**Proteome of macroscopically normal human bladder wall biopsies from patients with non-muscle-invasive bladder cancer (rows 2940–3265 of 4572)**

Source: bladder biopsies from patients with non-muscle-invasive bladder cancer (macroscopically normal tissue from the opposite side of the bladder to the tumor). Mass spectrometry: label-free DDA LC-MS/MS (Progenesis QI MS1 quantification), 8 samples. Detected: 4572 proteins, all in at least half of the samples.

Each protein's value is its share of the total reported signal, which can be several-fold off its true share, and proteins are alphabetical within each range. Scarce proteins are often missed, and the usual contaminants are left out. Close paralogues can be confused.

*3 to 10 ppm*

| Gene name | Description |
| --- | --- |
| ABHD11 | sn-1-specific diacylglycerol lipase ABHD11 |
| ACSS2 | Acetyl-coenzyme A synthetase, cytoplasmic |
| ADA | Adenosine deaminase |
| ADAM17 | Disintegrin and metalloproteinase domain-containing protein 17 |
| AHR | Aryl hydrocarbon receptor |
| AKT2 | RAC-beta serine/threonine-protein kinase |
| ALDH1A3 | Retinaldehyde dehydrogenase 3 |
| ALG12 | Dol-P-Man:Man(7)GlcNAc(2)-PP-Dol alpha-1,6-mannosyltransferase |
| ALG5 | Dolichyl-phosphate beta-glucosyltransferase |
| AMPD2 | AMP deaminase 2 |
| ANGPTL2 | Angiopoietin-related protein 2 |
| ANK2 | Ankyrin-2 |
| ANKRD13A | Ankyrin repeat domain-containing protein 13A |
| ANKS1A | Ankyrin repeat and SAM domain-containing protein 1A |
| ANO10 | Anoctamin-10 |
| APIP | Methylthioribulose-1-phosphate dehydratase |
| APOBEC3G | DNA dC->dU-editing enzyme APOBEC-3G |
| APOC2 | Apolipoprotein C-II |
| ARAF | Serine/threonine-protein kinase A-Raf |
| ARFGAP1 | ADP-ribosylation factor GTPase-activating protein 1 |
| ARFGAP2 | ADP-ribosylation factor GTPase-activating protein 2 |
| ARFGAP3 | ADP-ribosylation factor GTPase-activating protein 3 |
| ARHGAP10 | Rho GTPase-activating protein 10 |
| ARHGAP45/RNF130 | Rho GTPase-activating protein 45 |
| ARHGEF2 | Rho guanine nucleotide exchange factor 2 |
| ARHGEF6 | Rho guanine nucleotide exchange factor 6 |
| ARPIN | Arpin |
| ASH2L | Set1/Ash2 histone methyltransferase complex subunit ASH2 |
| ATAD1 | Outer mitochondrial transmembrane helix translocase |
| ATE1 | Arginyl-tRNA--protein transferase 1 |
| ATL1 | Atlastin-1 |
| ATP1A2 | Sodium/potassium-transporting ATPase subunit alpha-2 |
| ATP2A3/ATP2A1 | Sarcoplasmic/endoplasmic reticulum calcium ATPase 3 |
| ATP8B1 | Phospholipid-transporting ATPase IC |
| BAG5 | BAG family molecular chaperone regulator 5 |
| BAG6 | Large proline-rich protein BAG6 |
| BCAP29 | B-cell receptor-associated protein 29 |
| BPHL | Serine hydrolase BPHL |
| BPNT2 | Golgi-resident adenosine 3',5'-bisphosphate 3'-phosphatase |
| BTN3A1 | Butyrophilin subfamily 3 member A1 |
| C19orf25 | UPF0449 protein C19orf25 |
| C1RL | Complement C1r subcomponent-like protein |
| C4BPB | C4b-binding protein beta chain |
| CAMK1 | Calcium/calmodulin-dependent protein kinase type 1 |
| CASP8 | Caspase-8 |
| CCAR1 | Cell division cycle and apoptosis regulator protein 1 |
| CD82 | CD82 antigen |
| CDA | Cytidine deaminase |
| CDC5L | Cell division cycle 5-like protein |
| CDKN2AIP | CDKN2A-interacting protein |
| CELF1 | CUGBP Elav-like family member 1 |
| CENPV | Centromere protein V |
| CERS2 | Ceramide synthase 2 |
| CERT1 | Ceramide transfer protein |
| CHMP4A | Charged multivesicular body protein 4a |
| CHMP5 | Charged multivesicular body protein 5 |
| CILP | Cartilage intermediate layer protein 1 |
| CLASP2 | CLIP-associating protein 2 |
| CLPP | ATP-dependent Clp protease proteolytic subunit, mitochondrial |
| COMMD5 | COMM domain-containing protein 5 |
| CPD | Carboxypeptidase D |
| CPN2 | Carboxypeptidase N subunit 2 |
| CPOX | Oxygen-dependent coproporphyrinogen-III oxidase, mitochondrial |
| CRTAP | Cartilage-associated protein |
| CTPS2 | CTP synthase 2 |
| CUL4A | Cullin-4A |
| CYP20A1 | Cytochrome P450 20A1 |
| CYP27A1 | Sterol 26-hydroxylase, mitochondrial |
| CYP4F22 | Ultra-long-chain fatty acid omega-hydroxylase |
| DAPK3 | Death-associated protein kinase 3 |
| DCAKD | Dephospho-CoA kinase domain-containing protein |
| DCTPP1 | dCTP pyrophosphatase 1 |
| DCUN1D1 | DCN1-like protein 1 |
| DDX18 | ATP-dependent RNA helicase DDX18 |
| DDX60/DDX60L | Probable ATP-dependent RNA helicase DDX60 |
| DNAJC10 | DnaJ homolog subfamily C member 10 |
| DNAJC17 | DnaJ homolog subfamily C member 17 |
| DNASE2 | Deoxyribonuclease-2-alpha |
| DPM1 | Dolichol-phosphate mannosyltransferase subunit 1 |
| DPYD | Dihydropyrimidine dehydrogenase [NADP(+)] |
| DRAP1 | Dr1-associated corepressor |
| DSG3 | Desmoglein-3 |
| DST | Dystonin |
| EDC4 | Enhancer of mRNA-decapping protein 4 |
| EGFR | Epidermal growth factor receptor |
| EHBP1L1 | EH domain-binding protein 1-like protein 1 |
| EIF2B3 | Translation initiation factor eIF2B subunit gamma |
| EIPR1 | EARP and GARP complex-interacting protein 1 |
| ELMO1 | Engulfment and cell motility protein 1 |
| ELP1 | Elongator complex protein 1 |
| EMC2 | ER membrane protein complex subunit 2 |
| EPM2AIP1 | EPM2A-interacting protein 1 |
| EPN1 | Epsin-1 |
| ERAP2 | Endoplasmic reticulum aminopeptidase 2 |
| ERGIC2 | Endoplasmic reticulum-Golgi intermediate compartment protein 2 |
| ESAM | Endothelial cell-selective adhesion molecule |
| EXOC3 | Exocyst complex component 3 |
| EXOC4 | Exocyst complex component 4 |
| EXOC6B | Exocyst complex component 6B |
| FAM98A | Protein FAM98A |
| FCGRT | IgG receptor FcRn large subunit p51 |
| FDFT1 | Squalene synthase |
| FILIP1L | Filamin A-interacting protein 1-like |
| FKBP9 | Peptidyl-prolyl cis-trans isomerase FKBP9 |
| FN3K | Fructosamine-3-kinase |
| FTSJ3 | pre-rRNA 2'-O-ribose RNA methyltransferase FTSJ3 |
| G3BP2 | Ras GTPase-activating protein-binding protein 2 |
| GAK | Cyclin-G-associated kinase |
| GALNT2 | Polypeptide N-acetylgalactosaminyltransferase 2 |
| GAMT | Guanidinoacetate N-methyltransferase |
| GBP4 | Guanylate-binding protein 4 |
| GFM1 | Elongation factor G, mitochondrial |
| GHDC | GH3 domain-containing protein |
| GID8 | Glucose-induced degradation protein 8 homolog |
| GIMAP1 | GTPase IMAP family member 1 |
| GIMAP4 | GTPase IMAP family member 4 |
| GIMAP7 | GTPase IMAP family member 7 |
| GJA1 | Gap junction alpha-1 protein |
| GLA | Alpha-galactosidase A |
| GNL3 | Guanine nucleotide-binding protein-like 3 |
| GOLGB1 | Golgin subfamily B member 1 |
| GOLPH3 | Golgi phosphoprotein 3 |
| GPSM3 | G-protein-signaling modulator 3 |
| GRN | Progranulin |
| GSTZ1 | Maleylacetoacetate isomerase |
| GTPBP1 | GTP-binding protein 1 |
| HCK | Tyrosine-protein kinase HCK |
| HERC4 | Probable E3 ubiquitin-protein ligase HERC4 |
| HLA-DMB | HLA class II histocompatibility antigen, DM beta chain |
| HSD17B8 | (3R)-3-hydroxyacyl-CoA dehydrogenase |
| HTRA2 | Serine protease HTRA2, mitochondrial |
| IFIT2 | Interferon-induced protein with tetratricopeptide repeats 2 |
| IFIT3 | Interferon-induced protein with tetratricopeptide repeats 3 |
| IFT27 | Intraflagellar transport protein 27 homolog |
| IMPDH1 | Inosine-5'-monophosphate dehydrogenase 1 |
| INPP4B | Inositol polyphosphate 4-phosphatase type II |
| INTS3 | Integrator complex subunit 3 |
| IPO8 | Importin-8 |
| IRF2BPL | Probable E3 ubiquitin-protein ligase IRF2BPL |
| IRF3 | Interferon regulatory factor 3 |
| ITPR3 | Inositol 1,4,5-trisphosphate-gated calcium channel ITPR3 |
| JAK1 | Tyrosine-protein kinase JAK1 |
| JPT2 | Jupiter microtubule associated homolog 2 |
| LIPA | Lysosomal acid lipase/cholesteryl ester hydrolase |
| LLGL1 | Lethal(2) giant larvae protein homolog 1 |
| LOXL1 | Lysyl oxidase homolog 1 |
| LRBA | Lipopolysaccharide-responsive and beige-like anchor protein |
| LRPAP1 | Alpha-2-macroglobulin receptor-associated protein |
| LRRC40 | Leucine-rich repeat-containing protein 40 |
| LSM12 | Protein LSM12 |
| LSM6 | U6 snRNA-associated Sm-like protein LSm6 |
| LY75 | Lymphocyte antigen 75 |
| LYN | Tyrosine-protein kinase Lyn |
| MANBA | Beta-mannosidase |
| MAPK9 | Mitogen-activated protein kinase 9 |
| MBNL1 | Muscleblind-like protein 1 |
| MCM5 | DNA replication licensing factor MCM5 |
| MIX23 | Protein MIX23 |
| MMRN2 | Multimerin-2 |
| MMS19 | MMS19 nucleotide excision repair protein homolog |
| MOB2 | MOB kinase activator 2 |
| MPC2 | Mitochondrial pyruvate carrier 2 |
| MPZL2 | Myelin protein zero-like protein 2 |
| MRPL37 | Large ribosomal subunit protein mL37 |
| MRPS31 | Small ribosomal subunit protein mS31 |
| MRPS34 | Small ribosomal subunit protein mS34 |
| MRRF | Ribosome-recycling factor, mitochondrial |
| MT-ND4 | NADH-ubiquinone oxidoreductase chain 4 |
| MTA1 | Metastasis-associated protein MTA1 |
| MTA2 | Metastasis-associated protein MTA2 |
| MTFR1L | Mitochondrial fission regulator 1-like |
| MYBBP1A | Myb-binding protein 1A |
| MYO1B | Unconventional myosin-Ib |
| MYO1E | Unconventional myosin-Ie |
| NAA16/RORC | N-alpha-acetyltransferase 16, NatA auxiliary subunit |
| NCCRP1 | F-box only protein 50 |
| NCKAP1L | Nck-associated protein 1-like |
| NECAP1 | Adaptin ear-binding coat-associated protein 1 |
| NLRX1 | NLR family member X1 |
| NMES1 | Normal mucosa of esophagus-specific gene 1 protein |
| NUDT10 | Diphosphoinositol polyphosphate phosphohydrolase 3-alpha |
| NUDT16 | U8 snoRNA-decapping enzyme |
| NUP160 | Nuclear pore complex protein Nup160 |
| NUP210 | Nuclear pore membrane glycoprotein 210 |
| NUP58 | Nucleoporin p58/p45 |
| NUP88 | Nuclear pore complex protein Nup88 |
| NXN | Nucleoredoxin |
| OAS1 | 2'-5'-oligoadenylate synthase 1 |
| OGFR | Opioid growth factor receptor |
| OSBPL10 | Oxysterol-binding protein-related protein 10 |
| P3H1 | Prolyl 3-hydroxylase 1 |
| PARP9 | Protein mono-ADP-ribosyltransferase PARP9 |
| PARVB | Beta-parvin |
| PCNP | PEST proteolytic signal-containing nuclear protein |
| PDCD11 | Protein RRP5 homolog |
| PDP1 | [Pyruvate dehydrogenase [acetyl-transferring]]-phosphatase 1, mitochondrial |
| PDS5A | Sister chromatid cohesion protein PDS5 homolog A |
| PDXDC1 | Pyridoxal-dependent decarboxylase domain-containing protein 1 |
| PGP | Glycerol-3-phosphate phosphatase |
| PHF5A | PHD finger-like domain-containing protein 5A |
| PIGS | GPI-anchor transamidase component PIGS |
| PIK3C2B | Phosphatidylinositol 4-phosphate 3-kinase C2 domain-containing subunit beta |
| PIK3R1 | Phosphatidylinositol 3-kinase regulatory subunit alpha |
| PLAT | Tissue-type plasminogen activator |
| PLCB3 | 1-phosphatidylinositol 4,5-bisphosphate phosphodiesterase beta-3 |
| PLEKHF1 | Pleckstrin homology domain-containing family F member 1 |
| PNPT1 | Polyribonucleotide nucleotidyltransferase 1, mitochondrial |
| PODXL | Podocalyxin |
| POF1B | Protein POF1B |
| POLB | DNA polymerase beta |
| POLDIP2 | Polymerase delta-interacting protein 2 |
| POLR1C | DNA-directed RNA polymerases I and III subunit RPAC1 |
| POLR2C | DNA-directed RNA polymerase II subunit RPB3 |
| POLR2E | DNA-directed RNA polymerases I, II, and III subunit RPABC1 |
| PPCS | Phosphopantothenate--cysteine ligase |
| PPFIBP1 | Liprin-beta-1 |
| PPOX | Protoporphyrinogen oxidase |
| PPP1R21 | Protein phosphatase 1 regulatory subunit 21 |
| PPP1R8 | Nuclear inhibitor of protein phosphatase 1 |
| PPP4R1 | Serine/threonine-protein phosphatase 4 regulatory subunit 1 |
| PPP6R3 | Serine/threonine-protein phosphatase 6 regulatory subunit 3 |
| PRKCB | Protein kinase C beta type |
| PRP4K | Serine/threonine-protein kinase PRP4 homolog |
| PRPF6 | Pre-mRNA-processing factor 6 |
| PTRHD1 | Putative peptidyl-tRNA hydrolase PTRHD1 |
| QKI | KH domain-containing RNA-binding protein QKI |
| QSOX1 | Sulfhydryl oxidase 1 |
| QTRT1 | Queuine tRNA-ribosyltransferase catalytic subunit 1 |
| RAB12 | Ras-related protein Rab-12 |
| RAB8B | Ras-related protein Rab-8B |
| RABGAP1 | Rab GTPase-activating protein 1 |
| RALGAPB | Ral GTPase-activating protein subunit beta |
| RANBP3 | Ran-binding protein 3 |
| RAVER1 | Ribonucleoprotein PTB-binding 1 |
| RBMS1 | RNA-binding motif, single-stranded-interacting protein 1 |
| RCSD1 | CapZ-interacting protein |
| RDH13 | Retinol dehydrogenase 13 |
| RDH14 | Retinol dehydrogenase 14 |
| RETREG3 | Reticulophagy regulator 3 |
| RGPD3 | RanBP2-like and GRIP domain-containing protein 3 |
| RHEB | GTP-binding protein Rheb |
| RHOT2 | Mitochondrial Rho GTPase 2 |
| RIPK1 | Receptor-interacting serine/threonine-protein kinase 1 |
| RMDN3 | Regulator of microtubule dynamics protein 3 |
| RP2 | Protein XRP2 |
| RPIA | Ribose-5-phosphate isomerase |
| RRAGC | Ras-related GTP-binding protein C |
| RSL1D1 | Ribosomal L1 domain-containing protein 1 |
| RYR2 | Ryanodine receptor 2 |
| SAA1 | Serum amyloid A-1 protein |
| SDR39U1 | Epimerase family protein SDR39U1 |
| SEC24A | Protein transport protein Sec24A |
| SEC24B | Protein transport protein Sec24B |
| SEC62 | Translocation protein SEC62 |
| SEH1L | Nucleoporin SEH1 |
| SERPINB8 | Serpin B8 |
| SETD7 | Histone-lysine N-methyltransferase SETD7 |
| SH3BGRL2 | SH3 domain-binding glutamic acid-rich-like protein 2 |
| SKIC2 | Superkiller complex protein 2 |
| SKIC3 | Superkiller complex protein 3 |
| SLAIN2 | SLAIN motif-containing protein 2 |
| SLC16A1 | Monocarboxylate transporter 1 |
| SLC25A20 | Mitochondrial carnitine/acylcarnitine carrier protein |
| SMAD2 | Mothers against decapentaplegic homolog 2 |
| SMAD4 | Mothers against decapentaplegic homolog 4 |
| SMARCA2 | SWI/SNF-related matrix-associated actin-dependent regulator of chromatin subfamily A member 2 |
| SMARCA5 | SWI/SNF-related matrix-associated actin-dependent regulator of chromatin subfamily A member 5 |
| SMARCC1 | SWI/SNF complex subunit SMARCC1 |
| SMARCE1 | SWI/SNF-related matrix-associated actin-dependent regulator of chromatin subfamily E member 1 |
| SMU1 | WD40 repeat-containing protein SMU1 |
| SNX17 | Sorting nexin-17 |
| SPTLC1 | Serine palmitoyltransferase 1 |
| SRSF4 | Serine/arginine-rich splicing factor 4 |
| STAM2 | Signal transducing adapter molecule 2 |
| STAMBP | STAM-binding protein |
| STARD10 | START domain-containing protein 10 |
| STAU1 | Double-stranded RNA-binding protein Staufen homolog 1 |
| STK38 | Serine/threonine-protein kinase 38 |
| STK4 | Serine/threonine-protein kinase 4 |
| STRN | Striatin |
| STRN4 | Striatin-4 |
| STUB1 | E3 ubiquitin-protein ligase CHIP |
| SUMO1 | Small ubiquitin-related modifier 1 |
| SUPT5H | Transcription elongation factor SPT5 |
| TBL2 | Transducin beta-like protein 2 |
| TFCP2 | Alpha-globin transcription factor CP2 |
| TGOLN2 | Trans-Golgi network integral membrane protein 2 |
| THOP1 | Thimet oligopeptidase |
| TM9SF4 | Transmembrane 9 superfamily member 4 |
| TMA16 | Translation machinery-associated protein 16 |
| TMC4 | Voltage-gated chloride channel TMC4 |
| TMCO1 | Calcium load-activated calcium channel |
| TMX2 | Thioredoxin-related transmembrane protein 2 |
| TNIK | TRAF2 and NCK-interacting protein kinase |
| TPD52L1 | Tumor protein D53 |
| TRAPPC3 | Trafficking protein particle complex subunit 3 |
| TRMT10C/TBC1D32 | tRNA methyltransferase 10 homolog C |
| TSNAX | Translin-associated protein X |
| TSPAN15 | Tetraspanin-15 |
| TTC1 | Tetratricopeptide repeat protein 1 |
| TTC9C | Tetratricopeptide repeat protein 9C |
| TXLNA | Alpha-taxilin |
| TXNRD2 | Thioredoxin reductase 2, mitochondrial |
| U2SURP | U2 snRNP-associated SURP motif-containing protein |
| UBE2H | Ubiquitin-conjugating enzyme E2 H |
| UBE2Z | Ubiquitin-conjugating enzyme E2 Z |
| UBE3A | Ubiquitin-protein ligase E3A |
| UBL5 | Ubiquitin-like protein 5 |
| UBQLN4 | Ubiquilin-4 |
| UBXN7 | UBX domain-containing protein 7 |
| UMOD | Uromodulin |
| UQCC2 | Ubiquinol-cytochrome c reductase complex assembly factor 2 |
| USP9Y/CCNC/TSTD2/… | Ubiquitin carboxyl-terminal hydrolase 9Y |
| VAMP8 | Vesicle-associated membrane protein 8 |
| VMP1 | Vacuole membrane protein 1 |
| VPS16 | Vacuolar protein sorting-associated protein 16 homolog |
| VPS26C | Vacuolar protein sorting-associated protein 26C |
| VPS52 | Vacuolar protein sorting-associated protein 52 homolog |
| VSIG2 | V-set and immunoglobulin domain-containing protein 2 |
| VWA8 | von Willebrand factor A domain-containing protein 8 |
| WASL | Actin nucleation-promoting factor WASL |
| WDR44 | WD repeat-containing protein 44 |
| WIPF1 | WAS/WASL-interacting protein family member 1 |
| WNK1 | Serine/threonine-protein kinase WNK1 |
| YARS2 | Tyrosine--tRNA ligase, mitochondrial |
| YIPF3 | Protein YIPF3 |